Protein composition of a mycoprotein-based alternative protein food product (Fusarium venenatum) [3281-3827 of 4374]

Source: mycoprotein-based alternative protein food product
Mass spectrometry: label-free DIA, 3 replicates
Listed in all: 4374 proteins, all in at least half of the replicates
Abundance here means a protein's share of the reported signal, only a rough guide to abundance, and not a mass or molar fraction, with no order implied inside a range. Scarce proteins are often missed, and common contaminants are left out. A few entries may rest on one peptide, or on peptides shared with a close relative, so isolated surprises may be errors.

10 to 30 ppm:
id	protein
A0A2L2SNG4	Hydantoinase_A domain-containing protein
A0A2L2SUJ2	Helicase ATP-binding domain-containing protein
A0A2L2T061	XAP5 domain-containing protein
A0A2L2T5F4	Copper resistance protein Crd2
A0A2L2T7R6	NADP-dependent oxidoreductase domain-containing protein
A0A2L2T7Z3	Replication factor C subunit 1
A0A2L2TBR2	HotDog ACOT-type domain-containing protein
A0A2L2TD57	WH1 domain-containing protein
A0A2L2TEN1	HTH APSES-type domain-containing protein
A0A2L2THV9	Glutaredoxin-like protein
A0A2L2TK73	Phospholipase
A0A2L2TLV4	Carboxylic ester hydrolase
A0A2L2TNQ3	RRM domain-containing protein
A0A2L2TNU8	Ribonuclease II/R domain-containing protein
A0A2L2TQP0	Helicase ATP-binding domain-containing protein
A0A2L2TQR5	AB hydrolase-1 domain-containing protein
A0A2L2TR61	Signal peptidase complex subunit 2
A0A2L2TSM5	DNA/RNA-binding protein Alba-like domain-containing protein
A0A2L2TSX6	Glycosyltransferase family 34 protein
A0A2L2TT12	Mediator of RNA polymerase II transcription subunit 1
A0A2L2TT19	Folylpolyglutamate synthase
A0A2L2TVT5	DNA-directed RNA polymerase subunit beta
A0A2L2TXG4	Protein SDA1

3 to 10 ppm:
id	description
A0A1S1SWF8	Ribonuclease VapC
A0A2L2SMR0	Palmitoyltransferase
A0A2L2SMS3	Uncharacterized protein
A0A2L2SMZ8	PUM-HD domain-containing protein
A0A2L2SN40	SAM-dependent MTase RsmB/NOP-type domain-containing protein
A0A2L2SNH3	DUF4048 domain-containing protein
A0A2L2SNJ2	Cellular morphogenesis protein
A0A2L2SNR9	DNA polymerase delta subunit 2
A0A2L2SP74	Protein BIG1
A0A2L2SP90	UBC core domain-containing protein
A0A2L2SPA3	2-(3-amino-3-carboxypropyl)histidine synthase subunit 2
A0A2L2SPB5	DUF1769-domain-containing protein
A0A2L2SPD0	Beta-lactamase domain-containing protein
A0A2L2SPP0	BTB domain-containing protein
A0A2L2SPV4	CN hydrolase domain-containing protein
A0A2L2SQ11	Glycosyltransferase 2-like domain-containing protein
A0A2L2SQ36	Pre-mRNA-splicing factor SYF2
A0A2L2SQ38	Conserved oligomeric Golgi complex subunit 5
A0A2L2SQ54	Cysteine protease
A0A2L2SQ64	Transcription factor Iwr1 domain-containing protein
A0A2L2SQ79	Conserved oligomeric Golgi complex subunit 6
A0A2L2SQ95	alpha-mannosidase
A0A2L2SQL0	EF-hand domain-containing protein
A0A2L2SQN9	VASt domain-containing protein
A0A2L2SQR3	Exocyst complex component SEC5
A0A2L2SQS8	Protein SSH4
A0A2L2SQX8	Uncharacterized protein
A0A2L2SQY1	C2H2-type domain-containing protein
A0A2L2SR26	Glycosyltransferase family 32 protein
A0A2L2SR52	CID domain-containing protein
A0A2L2SR83	Urease accessory protein UreD
A0A2L2SRC8	Glycosidase
A0A2L2SRE2	non-specific serine/threonine protein kinase
A0A2L2SRR7	Fe2OG dioxygenase domain-containing protein
A0A2L2SRX8	UDPGT domain-containing protein
A0A2L2SRZ7	Condensin complex subunit 1
A0A2L2SS15	BZIP domain-containing protein
A0A2L2SS22	histone acetyltransferase
A0A2L2SSL8	Uncharacterized protein
A0A2L2SSP6	non-specific serine/threonine protein kinase
A0A2L2SSX4	DUF803 domain membrane protein
A0A2L2SSZ3	KAP NTPase domain-containing protein
A0A2L2SSZ7	Nicotinamide-nucleotide adenylyltransferase
A0A2L2ST01	Stress-response A/B barrel domain-containing protein
A0A2L2ST86	Protein YOP1
A0A2L2STE6	ER-bound oxygenase mpaB/mpaB'/Rubber oxygenase catalytic domain-containing protein
A0A2L2STG3	Heterokaryon incompatibility domain-containing protein
A0A2L2STI4	WD_REPEATS_REGION domain-containing protein
A0A2L2STL8	Autophagy-related protein 13
A0A2L2STN8	Zn(2)-C6 fungal-type domain-containing protein
A0A2L2STW2	PHYTOCHROME_2 domain-containing protein
A0A2L2SU50	Serine/threonine-protein kinase ppk6
A0A2L2SU70	Methyltransferase domain-containing protein
A0A2L2SUI5	Zn(2)-C6 fungal-type domain-containing protein
A0A2L2SUJ0	Uncharacterized protein
A0A2L2SUQ9	Mitochondrial adapter protein MCP1 transmembrane domain-containing protein
A0A2L2SUS4	glucan endo-1,3-beta-D-glucosidase
A0A2L2SV03	polynucleotide adenylyltransferase
A0A2L2SV82	NmrA-like domain-containing protein
A0A2L2SVK1	Uracil catabolism protein 4
A0A2L2SVQ2	Protein kinase domain-containing protein
A0A2L2SVS2	Calcineurin-like phosphoesterase domain-containing protein
A0A2L2SVT0	homogentisate 1,2-dioxygenase
A0A2L2SVU4	RRM domain-containing protein
A0A2L2SVW0	AMP-binding domain-containing protein
A0A2L2SW28	L-rhamnose 1-epimerase
A0A2L2SWB9	Transketolase-like pyrimidine-binding domain-containing protein
A0A2L2SWG1	MAGE domain-containing protein
A0A2L2SWH4	Uncharacterized protein
A0A2L2SWJ2	Uncharacterized protein
A0A2L2SWK1	Fatty acid desaturase domain-containing protein
A0A2L2SWM9	Foie-gras_1 domain-containing protein
A0A2L2SWQ3	F-box domain-containing protein
A0A2L2SWR5	UAS domain-containing protein
A0A2L2SWS4	Integral membrane protein
A0A2L2SWS7	Splicing factor subunit
A0A2L2SWY5	Urea transporter
A0A2L2SX38	CBM_19 domain-containing protein
A0A2L2SX66	Endoplasmic reticulum junction formation protein lunapark
A0A2L2SX73	Peroxisomal membrane protein PEX16
A0A2L2SX90	GST N-terminal domain-containing protein
A0A2L2SXH6	Haloacid dehalogenase, type II
A0A2L2SXN5	Exocyst complex component Sec3 PIP2-binding N-terminal domain-containing protein
A0A2L2SXQ7	Methyltransferase domain-containing protein
A0A2L2SXS3	Adenosine deaminase domain-containing protein
A0A2L2SXU2	BZIP domain-containing protein
A0A2L2SXU5	Alpha-tubulin suppressor protein Aats1
A0A2L2SXW7	HSM3_N domain-containing protein
A0A2L2SXX8	Phospholipid/glycerol acyltransferase domain-containing protein
A0A2L2SY51	Mannan polymerase II complex ANP1 subunit
A0A2L2SYD0	Actin interacting protein 3 C-terminal domain-containing protein
A0A2L2SYJ9	Uncharacterized protein
A0A2L2SYZ4	D-aminopeptidase
A0A2L2SZ24	Developmental regulator flbA
A0A2L2SZG2	Methyltransferase domain-containing protein
A0A2L2SZN6	RWD domain-containing protein
A0A2L2SZV0	BRCT domain-containing protein
A0A2L2T057	PA14 domain-containing protein
A0A2L2T079	DNA-directed RNA polymerase subunit
A0A2L2T0B6	Transport protein particle subunit trs85-2
A0A2L2T0C1	Uncharacterized protein
A0A2L2T0C7	Lariat debranching enzyme C-terminal domain-containing protein
A0A2L2T0D2	TPR_REGION domain-containing protein
A0A2L2T0F2	J domain-containing protein
A0A2L2T0N1	MAP kinase kinase kinase
A0A2L2T0N4	DNA polymerase delta subunit 3
A0A2L2T0N5	P4Hc domain-containing protein
A0A2L2T0T6	SUZ domain-containing protein
A0A2L2T0V2	Sec20 C-terminal domain-containing protein
A0A2L2T0V4	DUF7357 domain-containing protein
A0A2L2T0V9	SPX domain-containing protein
A0A2L2T0Y2	MOSC domain-containing protein
A0A2L2T112	Calponin-homology (CH) domain-containing protein
A0A2L2T138	tRNA (uracil-O(2)-)-methyltransferase
A0A2L2T145	Uncharacterized protein
A0A2L2T1F9	Uncharacterized protein
A0A2L2T1G5	AAA domain-containing protein
A0A2L2T1I9	Nineteen complex-related protein 2-domain-containing protein
A0A2L2T1Y8	Uncharacterized protein
A0A2L2T225	ZT_dimer domain-containing protein
A0A2L2T244	BH4_2 domain-containing protein
A0A2L2T271	Annexin
A0A2L2T2N0	Nuclear pore complex component
A0A2L2T2N3	GPI-anchor transamidase
A0A2L2T2Q7	FAR1 domain-containing protein
A0A2L2T2R9	Chromo domain-containing protein
A0A2L2T2S6	Cell wall protein
A0A2L2T2V0	CCAAT-binding factor domain-containing protein
A0A2L2T2W8	BTB domain-containing protein
A0A2L2T322	Histone acetyltransferase GCN5
A0A2L2T338	Uncharacterized protein
A0A2L2T340	CHY-type domain-containing protein
A0A2L2T368	Uncharacterized protein
A0A2L2T369	RAVE subunit 2/Rogdi
A0A2L2T390	SURF4 family protein
A0A2L2T3D1	C2H2-type domain-containing protein
A0A2L2T3E3	Armadillo repeat-containing protein 8
A0A2L2T3K4	N-acetyltransferase domain-containing protein
A0A2L2T3N1	Ankyrin repeat protein nuc-2
A0A2L2T3N4	Helicase ATP-binding domain-containing protein
A0A2L2T3N5	DUF5672 domain-containing protein
A0A2L2T3P5	xanthine dehydrogenase
A0A2L2T3T3	CwfJ_C_1 domain-containing protein
A0A2L2T3U6	Major facilitator superfamily (MFS) profile domain-containing protein
A0A2L2T3X2	Helo_like_N domain-containing protein
A0A2L2T458	CENP-V/GFA domain-containing protein
A0A2L2T4F7	Glycosyltransferase family 28 N-terminal domain-containing protein
A0A2L2T4F8	LIM zinc-binding domain-containing protein
A0A2L2T4G1	Uncharacterized protein
A0A2L2T4I1	Ribosome biogenesis protein Alb1
A0A2L2T4I8	Zn(2)-C6 fungal-type domain-containing protein
A0A2L2T4J3	SH3 domain-containing protein
A0A2L2T4L1	DASH complex subunit ASK1
A0A2L2T4N1	RING-type domain-containing protein
A0A2L2T4N2	N-acetyltransferase domain-containing protein
A0A2L2T4P4	Fibronectin type-III domain-containing protein
A0A2L2T4T9	DUF726 domain-containing protein
A0A2L2T4W3	ATP-dependent (S)-NAD(P)H-hydrate dehydratase
A0A2L2T508	DNA-directed RNA polymerase III subunit
A0A2L2T509	SGNH hydrolase-type esterase domain-containing protein
A0A2L2T533	Ppx/GppA phosphatase domain-containing protein
A0A2L2T555	BHLH domain-containing protein
A0A2L2T562	NAD+ kinase
A0A2L2T597	Uncharacterized protein
A0A2L2T5C1	SEC7 domain-containing protein
A0A2L2T5D4	tRNA wybutosine-synthesizing protein 4
A0A2L2T5F1	Conserved mitochondrial protein
A0A2L2T5J4	Chromo domain-containing protein
A0A2L2T5L6	Apple domain-containing protein
A0A2L2T5L7	Exonuclease domain-containing protein
A0A2L2T5R6	Amino acid transporter transmembrane domain-containing protein
A0A2L2T5X1	Required for respiratory growth protein 9, mitochondrial
A0A2L2T610	Protein kinase domain-containing protein
A0A2L2T653	Helicase ATP-binding domain-containing protein
A0A2L2T662	Ino eighty subunit 1
A0A2L2T681	ER lumen protein-retaining receptor
A0A2L2T6F5	Amino acid transporter transmembrane domain-containing protein
A0A2L2T6F7	methylcrotonoyl-CoA carboxylase
A0A2L2T6L7	Alpha/beta hydrolase fold-3 domain-containing protein
A0A2L2T6M1	Probable vacuolar protein sorting-associated protein 16 homolog
A0A2L2T718	Proteasome assembly chaperone 3
A0A2L2T730	Uncharacterized protein
A0A2L2T755	t-SNARE coiled-coil homology domain-containing protein
A0A2L2T773	Protein farnesyltransferase subunit beta
A0A2L2T785	Glyco_trans_2-like domain-containing protein
A0A2L2T7A5	Ferric oxidoreductase domain-containing protein
A0A2L2T7A8	HIG1 domain-containing protein
A0A2L2T7B2	Fe2OG dioxygenase domain-containing protein
A0A2L2T7B3	glutaminase
A0A2L2T7G3	MYND-type zinc finger protein samB
A0A2L2T7K3	SMP-LTD domain-containing protein
A0A2L2T7M1	Mtf2-like C-terminal domain-containing protein
A0A2L2T7N2	DDE_Tnp_1_7 domain-containing protein
A0A2L2T7P1	Btz domain-containing protein
A0A2L2T7R5	Delta(24(24(1)))-sterol reductase
A0A2L2T7V6	RING-type domain-containing protein
A0A2L2T7W9	Maintenance of ploidy protein mob1
A0A2L2T7X7	RING-type domain-containing protein
A0A2L2T7Z8	MACPF domain-containing protein
A0A2L2T898	ABC transporter domain-containing protein
A0A2L2T8A4	Uncharacterized protein
A0A2L2T8A6	Cyclin C-terminal domain-containing protein
A0A2L2T8K6	Uncharacterized protein
A0A2L2T8P1	Protein transport protein BOS1
A0A2L2T8Q8	C3H1-type domain-containing protein
A0A2L2T8Y1	Anaphase-promoting complex subunit 4 WD40 domain-containing protein
A0A2L2T8Y2	Endoplasmic reticulum-Golgi intermediate compartment protein
A0A2L2T9B0	Deacetylase sirtuin-type domain-containing protein
A0A2L2T9G1	Uncharacterized protein
A0A2L2T9G2	Uncharacterized protein
A0A2L2T9Q9	Uncharacterized protein
A0A2L2T9S8	Peptidase M20 dimerisation domain-containing protein
A0A2L2T9U5	HAD superfamily hydrolase
A0A2L2T9X9	5-methylcytosine G/T mismatch-specific DNA glycosylase
A0A2L2T9Z8	N-acetyltransferase domain-containing protein
A0A2L2TA38	OPT family small oligopeptide transporter
A0A2L2TA46	Ribosomal RNA methyltransferase FtsJ domain-containing protein
A0A2L2TA53	25S rRNA (Uridine(2843)-N(3))-methyltransferase
A0A2L2TA54	2-deoxy-D-gluconate 3-dehydrogenase
A0A2L2TAA5	t-SNARE coiled-coil homology domain-containing protein
A0A2L2TAH2	Arf-GAP domain-containing protein
A0A2L2TAL3	Tpr repeat-containing protein p27g11.02
A0A2L2TAP1	tRNA-dihydrouridine(47) synthase
A0A2L2TAP9	Kinesin motor domain-containing protein
A0A2L2TAQ3	Dynactin p62
A0A2L2TAR3	Methyltransferase domain-containing protein
A0A2L2TAU6	DUF3824 domain-containing protein
A0A2L2TAW9	VPS37 C-terminal domain-containing protein
A0A2L2TB26	CBM-cenC domain-containing protein
A0A2L2TB41	Methyltransferase domain-containing protein
A0A2L2TBA3	Actin-related protein 6
A0A2L2TBD7	E3 ubiquitin-protein ligase listerin
A0A2L2TBF4	Protein kinase domain-containing protein
A0A2L2TBH2	PRELI/MSF1 domain-containing protein
A0A2L2TBP9	Uracil phosphoribosyltransferase
A0A2L2TBT7	Autophagy-related protein 27
A0A2L2TBZ9	C3H1-type domain-containing protein
A0A2L2TC01	protein-tyrosine-phosphatase
A0A2L2TC29	DH domain-containing protein
A0A2L2TC55	THO complex subunit 2
A0A2L2TC74	Rho-GAP domain-containing protein
A0A2L2TCA0	CBM-cenC domain-containing protein
A0A2L2TCA2	HECT-type E3 ubiquitin transferase
A0A2L2TCD4	Cwf15/Cwc15 cell cycle control protein
A0A2L2TCS9	Protein yippee-like
A0A2L2TCT4	Acid phosphatase-like protein
A0A2L2TCU5	WW domain-containing protein
A0A2L2TCV5	CENP-V/GFA domain-containing protein
A0A2L2TCW3	Prokaryotic-type class I peptide chain release factors domain-containing protein
A0A2L2TCW7	AB hydrolase-1 domain-containing protein
A0A2L2TCZ0	Uncharacterized protein
A0A2L2TD02	Guanine deaminase
A0A2L2TD06	Elongator complex protein 6
A0A2L2TD28	GPN-loop GTPase 2
A0A2L2TD43	Raptor N-terminal CASPase-like domain-containing protein
A0A2L2TD98	C2H2-type domain-containing protein
A0A2L2TDF7	Ketoreductase domain-containing protein
A0A2L2TDI6	VWFA domain-containing protein
A0A2L2TDM7	GDT1 family protein
A0A2L2TDS9	ATP-grasp domain-containing protein
A0A2L2TDT7	HIG1 domain-containing protein
A0A2L2TDW5	Enoyl reductase (ER) domain-containing protein
A0A2L2TE01	Rieske domain-containing protein
A0A2L2TE47	Oxidoreductase
A0A2L2TE59	Rab-GAP TBC domain-containing protein
A0A2L2TE80	Histidine kinase domain-containing protein
A0A2L2TE86	Uncharacterized protein
A0A2L2TEF0	MFS domain-containing protein
A0A2L2TEH4	DDT domain-containing protein
A0A2L2TEK2	Sodium glutamate symporter
A0A2L2TEL3	RING-type domain-containing protein
A0A2L2TEL9	4-aminobutyrate aminotransferase
A0A2L2TEQ5	DUF1772 domain-containing protein
A0A2L2TES0	CoA-binding domain-containing protein
A0A2L2TET4	histidine kinase
A0A2L2TEV4	Uncharacterized protein
A0A2L2TF01	Mitochondrial intermediate peptidase
A0A2L2TF08	Cullin family profile domain-containing protein
A0A2L2TF26	Calcofluor white hypersensitive protein
A0A2L2TF56	Transcriptional regulatory protein DEP1
A0A2L2TF68	tRNA 4-demethylwyosine synthase (AdoMet-dependent)
A0A2L2TF74	Cullin family profile domain-containing protein
A0A2L2TFB7	Protein kinase domain-containing protein
A0A2L2TFC8	rRNA-processing protein EFG1
A0A2L2TFD5	Transcription initiation factor TFIID subunit 8
A0A2L2TFF4	Uncharacterized protein
A0A2L2TFF5	RING-type domain-containing protein
A0A2L2TFG9	SGF29 C-terminal domain-containing protein
A0A2L2TFH5	Dihydroxyacetone kinase
A0A2L2TFH9	Yeast cell wall synthesis Kre9/Knh1-like N-terminal domain-containing protein
A0A2L2TFI3	Guanylate kinase-like domain-containing protein
A0A2L2TFJ1	Squalene monooxygenase
A0A2L2TFK7	RBR-type E3 ubiquitin transferase
A0A2L2TFM1	Tafazzin family protein
A0A2L2TFM7	DNL-type domain-containing protein
A0A2L2TFN2	AP complex subunit beta
A0A2L2TFR0	Zinc finger protein 830
A0A2L2TFR3	Dopey N-terminal domain-containing protein
A0A2L2TFR5	U4/U6.U5 tri-snRNP-associated protein snu66
A0A2L2TFS4	Trimethylguanosine synthase
A0A2L2TFT7	Dynein heavy chain, cytoplasmic
A0A2L2TFW7	Ras-GEF domain-containing protein
A0A2L2TFX5	AT hook domain-containing protein
A0A2L2TFZ0	Rab-GAP TBC domain-containing protein
A0A2L2TG14	Uncharacterized protein
A0A2L2TG41	TLDc domain-containing protein
A0A2L2TG46	Methyltransferase domain-containing protein
A0A2L2TG48	Protein kinase domain-containing protein
A0A2L2TG52	Helicase ATP-binding domain-containing protein
A0A2L2TG58	Ornithine cyclodeaminase
A0A2L2TG59	MI domain-containing protein
A0A2L2TG64	Protein IVY1
A0A2L2TG71	Cytochrome c oxidase assembly protein COX16, mitochondrial
A0A2L2TG98	CUE domain-containing protein
A0A2L2TGA3	Carboxypeptidase
A0A2L2TGB2	beta-glucosidase
A0A2L2TGF6	Iron permease FTR1
A0A2L2TGG4	CAP-Gly domain-containing protein
A0A2L2TGM2	Decapping nuclease
A0A2L2TGS9	Tryptophan synthase beta chain-like PALP domain-containing protein
A0A2L2TGZ1	mRNA 3'-end-processing protein
A0A2L2TH01	ATP-dependent RNA helicase
A0A2L2TH06	MaoC_dehydrat_N domain-containing protein
A0A2L2TH14	GTP_cyclohydro2 domain-containing protein
A0A2L2TH40	FHA domain-containing protein
A0A2L2THJ5	DUF1742-domain-containing protein
A0A2L2THR4	DNA polymerase delta subunit 4
A0A2L2THT2	AMP-binding domain-containing protein
A0A2L2THW2	CUE domain-containing protein
A0A2L2THZ4	Protein kinase domain-containing protein
A0A2L2TI62	Uncharacterized protein
A0A2L2TIA3	diacylglycerol O-acyltransferase
A0A2L2TIC5	Conserved oligomeric Golgi complex subunit 4
A0A2L2TID4	RNA polymerase-associated protein LEO1
A0A2L2TID7	DUF218 domain-containing protein
A0A2L2TIG0	Hypercellular protein HypA
A0A2L2TIH2	Protein kinase domain-containing protein
A0A2L2TIL3	FAD-dependent oxidoreductase 2 FAD binding domain-containing protein
A0A2L2TIV4	Obg family GTPase CgtA
A0A2L2TIX3	Proteasome maturation factor UMP1
A0A2L2TJ07	Glutamyl-tRNA(Gln) amidotransferase subunit A, mitochondrial
A0A2L2TJB5	Endoribonuclease YSH1
A0A2L2TJC3	Serine hydrolase FSH domain-containing protein
A0A2L2TJD1	Early meiotic induction protein 1
A0A2L2TJJ3	DASH complex subunit Duo1
A0A2L2TJQ1	DUF1304 domain-containing protein
A0A2L2TJR2	tRNA (adenine(58)-N(1))-methyltransferase catalytic subunit TRM61
A0A2L2TJS3	Rgp1-domain-containing protein
A0A2L2TJX9	STAS domain-containing protein
A0A2L2TJZ4	Methyltransferase domain-containing protein
A0A2L2TK02	Exocyst complex protein EXO70
A0A2L2TKJ9	Adenylate cyclase
A0A2L2TKP6	Cell division control protein 42 homolog
A0A2L2TKS0	DNA polymerase
A0A2L2TKU4	Cell division control protein 25
A0A2L2TKW1	Histidine protein methyltransferase 1
A0A2L2TL10	ABC transporter domain-containing protein
A0A2L2TL11	Protein EFR3
A0A2L2TL34	Catechol O-methyltransferase
A0A2L2TL39	homogentisate 1,2-dioxygenase
A0A2L2TL69	Septum-promoting GTP-binding protein 1
A0A2L2TLB4	SET domain-containing protein
A0A2L2TLE7	aminodeoxychorismate synthase
A0A2L2TLJ9	FAD-binding FR-type domain-containing protein
A0A2L2TMA3	Ribonuclease P 40kDa subunit
A0A2L2TMB4	Small nuclear ribonucleoprotein Prp3 C-terminal domain-containing protein
A0A2L2TMC8	Monopolin complex subunit Csm1/Pcs1 C-terminal domain-containing protein
A0A2L2TMF4	Cytochrome P450 61
A0A2L2TMG0	Protein-serine/threonine kinase
A0A2L2TMJ1	ABC transporter domain-containing protein
A0A2L2TML1	Glycosyltransferase family 31 protein
A0A2L2TML6	Potassium channel tetramerisation-type BTB domain-containing protein
A0A2L2TMQ4	ATP-dependent Clp protease proteolytic subunit
A0A2L2TMU6	Uncharacterized protein
A0A2L2TN21	Aldehyde dehydrogenase domain-containing protein
A0A2L2TNB5	WD_REPEATS_REGION domain-containing protein
A0A2L2TND1	Superkiller protein 3
A0A2L2TNE2	Chromatin modification-related protein EAF6
A0A2L2TNM1	FAM192A/Fyv6 N-terminal domain-containing protein
A0A2L2TNM2	Uso1_p115_head domain-containing protein
A0A2L2TNN4	non-specific serine/threonine protein kinase
A0A2L2TNR4	Uncharacterized protein
A0A2L2TNT2	Mannan endo-1,6-alpha-mannosidase
A0A2L2TNW1	Peptidase A1 domain-containing protein
A0A2L2TNY1	Glutathione hydrolase
A0A2L2TP33	UEV domain-containing protein
A0A2L2TPD1	Uncharacterized protein
A0A2L2TPE6	Meiotic sister chromatid recombination protein 1
A0A2L2TPL2	beta-N-acetylhexosaminidase
A0A2L2TPL3	Aminodeoxychorismate lyase
A0A2L2TPN4	Stress response protein NST1
A0A2L2TPR3	Aminotransferase class I/classII domain-containing protein
A0A2L2TPR7	Protein SnodProt1
A0A2L2TPX4	Bys1 family protein
A0A2L2TQ83	ATP-dependent DNA helicase CHL1
A0A2L2TQB2	INO80 complex subunit B-like conserved region domain-containing protein
A0A2L2TQC9	WKF domain-containing protein
A0A2L2TQD8	Uncharacterized protein
A0A2L2TQE6	Uncharacterized protein
A0A2L2TQI2	PRK domain-containing protein
A0A2L2TQV0	Uncharacterized protein
A0A2L2TQX4	Polynucleotide kinase 3'-phosphatase
A0A2L2TRF2	RING-type domain-containing protein
A0A2L2TRI3	NAD(P)-binding domain-containing protein
A0A2L2TRK4	phosphomannomutase
A0A2L2TRP3	Beta-lactamase-related domain-containing protein
A0A2L2TRS7	WSC domain-containing protein
A0A2L2TRY4	Histone-lysine N-methyltransferase, H3 lysine-79 specific
A0A2L2TRZ1	DH domain-containing protein
A0A2L2TS15	beta-glucosidase
A0A2L2TS46	C2H2-type domain-containing protein
A0A2L2TSA6	Alkyl transferase
A0A2L2TSC3	Uncharacterized protein
A0A2L2TSH9	Alcohol acetyltransferase
A0A2L2TSJ6	phospholipase D
A0A2L2TSL7	polynucleotide adenylyltransferase
A0A2L2TSQ4	Uncharacterized protein
A0A2L2TSS6	Ketoreductase domain-containing protein
A0A2L2TST5	DRIM domain-containing protein
A0A2L2TSU8	Inositol polyphosphate-related phosphatase domain-containing protein
A0A2L2TSU9	C2 domain-containing protein
A0A2L2TSV5	Dsl1_C domain-containing protein
A0A2L2TSV7	ABC transporter domain-containing protein
A0A2L2TSW8	G-patch domain-containing protein
A0A2L2TSX0	Phytocyanin domain-containing protein
A0A2L2TSY6	Terpene cyclase/mutase family member
A0A2L2TT21	Nup188_C domain-containing protein
A0A2L2TT57	Prenylcysteine lyase domain-containing protein
A0A2L2TT99	Gamma-glutamyltransferase
A0A2L2TTA6	Chromo domain-containing protein
A0A2L2TTB6	Uncharacterized protein
A0A2L2TTK9	DUF7053 domain-containing protein
A0A2L2TTQ8	DENN domain-containing protein
A0A2L2TTR9	Bromo domain-containing protein
A0A2L2TTU3	Phosphoketolase
A0A2L2TTY1	PPM-type phosphatase domain-containing protein
A0A2L2TU20	Peroxin-7
A0A2L2TU24	Conidiophore development protein hymA
A0A2L2TU30	Pentatricopeptide repeat protein
A0A2L2TU35	Leucine carboxyl methyltransferase 1
A0A2L2TU54	RTP1_C1 domain-containing protein
A0A2L2TU98	E3 ubiquitin-protein ligase
A0A2L2TUA5	Rho-type GTPase-activating protein 1
A0A2L2TUB8	Geranylgeranyl transferase type-1 subunit beta
A0A2L2TUG1	Protoplast regeneration and killer toxin resistance protein
A0A2L2TUL7	Elongin-C
A0A2L2TUM5	Xylose isomerase-like TIM barrel domain-containing protein
A0A2L2TUN5	AAA+ ATPase domain-containing protein
A0A2L2TUP5	F-box domain-containing protein
A0A2L2TUT9	BZIP domain-containing protein
A0A2L2TUU8	t-SNARE coiled-coil homology domain-containing protein
A0A2L2TUX5	Glycerophosphodiester phosphodiesterase GDE1
A0A2L2TV57	SHSP domain-containing protein
A0A2L2TVE3	Double-strand break repair protein
A0A2L2TVE7	WSC domain-containing protein
A0A2L2TVI0	Amidase domain-containing protein
A0A2L2TVI2	S1 motif domain-containing protein
A0A2L2TVM7	Glycosyl hydrolase
A0A2L2TVQ9	Uncharacterized protein
A0A2L2TVR8	Nucleotide-diphospho-sugar transferase domain-containing protein
A0A2L2TVS3	Ubiquitin-like domain-containing protein
A0A2L2TVU0	Cylicin I
A0A2L2TVY6	Endoplasmic reticulum transmembrane protein
A0A2L2TW33	Spp2/MOS2 G-patch domain-containing protein
A0A2L2TW84	protein-ribulosamine 3-kinase
A0A2L2TWD1	Fork-head domain-containing protein
A0A2L2TWG1	PWI domain-containing protein
A0A2L2TWJ1	Extracellular serine carboxypeptidase
A0A2L2TWJ5	Kinetochore protein Spc24
A0A2L2TX07	Myb/SANT-like domain-containing protein
A0A2L2TX68	Histone deacetylase complex subunit SAP18
A0A2L2TXH5	HNHc domain-containing protein
A0A2L2TXH8	E3 ubiquitin-protein ligase PEP5
A0A2L2TXR1	Uncharacterized protein
A0A2L2TXR3	KR domain-containing protein
A0A2L2TXY9	Uncharacterized protein
A0A2L2TY47	Uncharacterized protein
A0A2L2TY50	Mitochondrial thiamine pyrophosphate carrier 1
A0A2L2TY57	Mannan polymerase II complex ANP1 subunit
A0A2L2TY85	Pre-rRNA processing protein
A0A2L2TYA1	ML-like domain-containing protein
A0A2L2TYA6	alpha-1,2-Mannosidase
A0A2L2TYE5	CDP-diacylglycerol--serine O-phosphatidyltransferase
A0A2L2TYJ9	Uncharacterized protein
A0A2L2TYL2	DASH complex subunit Spc34
A0A2L2TYQ8	CMP/dCMP-type deaminase domain-containing protein
A0A2L2TZ02	Rhodopsin domain-containing protein
A0A2L2TZ30	F5/8 type C domain-containing protein
A0A2L2TZW3	Uncharacterized protein
A0A2L2U036	Aminotransferase class I/classII domain-containing protein
A0A2L2U059	Proline dehydrogenase
A0A2L2U070	5-oxoprolinase
A0A2L2U078	methionyl-tRNA formyltransferase
A0A2L2U0S7	ADP-ribosylation factor-like protein 3
A0A2L2U0V3	Methyltransferase domain-containing protein
A0A2L2U0X7	Myotubularin phosphatase domain-containing protein
A0A2L2U0Y4	PH domain-containing protein
A0A2L2U188	HTH CENPB-type domain-containing protein
A0A2L2U1H0	Chaperone-binding protein
A0A2L2U1I5	J domain-containing protein
A0A2L2U296	Histone-lysine N-methyltransferase, H3 lysine-36 specific
A0A2L2U2D2	Trehalase
A0A2L2U2E1	PPR_long domain-containing protein
A0A2L2U2M5	Uncharacterized protein
A0A2L2U2S4	Transcription factor BYE1
A0A2L2U2T5	Geranylgeranyl transferase type-2 subunit alpha
A0A2L2U2X3	Lysophospholipase NTE1
A0A2L2U384	AP complex subunit sigma
A0A2L2U3M2	Uncharacterized protein
A0A2L2U3N2	NmrA-like domain-containing protein
A0A2L2U3S8	Phosphatidic acid phosphatase type 2/haloperoxidase domain-containing protein
A0A2L2U3X2	Multiple myeloma tumor-associated protein 2-like N-terminal domain-containing protein
A0A2L2U4E8	DASH complex subunit DAD4
A0A2L2U4H0	EngB-type G domain-containing protein
A0A2L2U5I8	Uncharacterized protein
A0A961V6G5	Beta-propeller fold lactonase family protein
AIM11	Altered inheritance of mitochondria protein 11
GET1	Protein GET1
MED10	Mediator of RNA polymerase II transcription subunit 10
MED17	Mediator of RNA polymerase II transcription subunit 17
MED18	Mediator of RNA polymerase II transcription subunit 18
SCS3	Acyl-coenzyme A diphosphatase SCS3
TAH18	NADPH-dependent diflavin oxidoreductase 1
uba4	Adenylyltransferase and sulfurtransferase uba4